Title: CENP-V/GFA domain-containing protein (PA14_43250), Pseudomonas aeruginosa

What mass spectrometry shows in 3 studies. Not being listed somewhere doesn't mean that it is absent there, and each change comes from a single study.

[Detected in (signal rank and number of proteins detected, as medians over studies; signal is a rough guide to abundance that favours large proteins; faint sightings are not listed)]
  pellicle biofilm [#840 of 1800 (1 study)]
  cultured cells [#1300 of 2400 (3 studies, 1300 to 1400)]

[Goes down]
  10 µM calprotectin vs untreated — Pseudomonas aeruginosa PA14 cells grown in metal-replete chemically defined medium — 1.9× (n=5)
  nutrient-replete growth vs 48 h nitrogen starvation — Pseudomonas aeruginosa UCBPP-PA14 cells in MOPS minimal medium — 12× (n=4)